Glycine max LOC100799217 – Uncharacterized protein [I1NHP3]

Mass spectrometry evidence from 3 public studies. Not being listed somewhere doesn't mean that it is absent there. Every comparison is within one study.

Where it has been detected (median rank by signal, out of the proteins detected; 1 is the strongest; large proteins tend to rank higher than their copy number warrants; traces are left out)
- alternative protein food; #1900 of 4300 (1 study)
- leaf; #2500 of 7200 (1 study)
- root; #3800 of 5500 (1 study)

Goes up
- roots including hypocotyl of 4-day-old soybean seedlings, cultivar Enrei; flooding (2 days) vs non-flooded, in wild type: 1.9x (n=3)
- roots including hypocotyl of 4-day-old soybean seedlings, flooding-tolerant mutant line; flooding (2 days) vs non-flooded, in mutant line: 1.6x (n=3)